SAUSA300_0982 (DUF697 domain-containing protein) in Staphylococcus aureus

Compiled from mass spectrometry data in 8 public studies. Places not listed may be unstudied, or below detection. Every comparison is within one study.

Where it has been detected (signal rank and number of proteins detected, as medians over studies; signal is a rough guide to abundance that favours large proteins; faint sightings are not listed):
  cultured cells; #310 of 1400 (7 studies, 200 to 650)

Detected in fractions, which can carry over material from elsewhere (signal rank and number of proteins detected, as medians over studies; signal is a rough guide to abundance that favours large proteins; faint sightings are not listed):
  cultured cells, culture medium; #270 of 950 (2 studies, 150 to 380)

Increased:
  6 h vs 3 h of growth — cells of Staphylococcus aureus USA300 LAC grown in TSB — 1.6x (n=4)
  16 h vs 3 h of growth — cells of Staphylococcus aureus USA300 LAC grown in TSB — 1.6x (n=4)
  6 h vs 3 h of growth — secreted proteins from Staphylococcus aureus USA300 LAC cultures grown in TSB — 1.6x (n=4)
  16 h vs 3 h of growth — secreted proteins from Staphylococcus aureus USA300 LAC cultures grown in TSB — 4.5x (n=4)
  growth in milk vs growth on BHI — Staphylococcus aureus JE2 (MRSA) cultures grown on agar — 2x (n=5)
  growth in milk vs growth on bovine serum — Staphylococcus aureus JE2 (MRSA) cultures grown on agar — 2.3x (n=5)

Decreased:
  6 µM L15 (5 h) vs DMSO — Staphylococcus aureus USA300 Lac (JE2) cells — 19x (n=4)